== Gallus gallus FHL1 (Four and a half LIM domains 1) ==

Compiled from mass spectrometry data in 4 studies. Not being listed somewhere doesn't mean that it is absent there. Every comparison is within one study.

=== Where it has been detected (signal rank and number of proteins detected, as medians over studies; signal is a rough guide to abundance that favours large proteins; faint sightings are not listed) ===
- breast muscle | #260 of 840 (2 studies, 31 to 480)
- bursa of Fabricius (Gallus gallus with Reticuloendotheliosis virus) | #750 of 5600 (1 study)
- embryonic fibroblasts | #880 of 2300 (1 study)